## At5g38900 – Thioredoxin superfamily protein in Arabidopsis thaliana

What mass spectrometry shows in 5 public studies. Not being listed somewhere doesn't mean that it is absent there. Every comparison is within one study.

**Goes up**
• ciaf1-1 mutant vs wild type Col-0 [leaves of mature rosette of Arabidopsis thaliana]: 1.9-fold (n=2)
• Albugo candida Nc2 infection (10 days) vs uninfected [apoplastic fluid from leaves of Arabidopsis thaliana]: 10-fold (n=3)
• snap33-1 mutant vs wild type [12-day-old Arabidopsis thaliana seedlings]: 19-fold (n=3)
• nitrogen starvation vs control with nitrogen, in atg5 knockout [Arabidopsis thaliana plants]: 10-fold (n=4)
• nitrogen starvation vs control with nitrogen, in atg7 knockout [Arabidopsis thaliana plants]: 13-fold (n=4)

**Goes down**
• 10 mM KNO3 vs 1 mM KNO3, in nlp7 mutant [roots of 11-day-old Arabidopsis thaliana seedlings]: 3.9-fold (n=4)
• 10 mM KNO3 vs 1 mM KNO3, in anac mutant [roots of 11-day-old Arabidopsis thaliana seedlings]: 5.1-fold (n=3)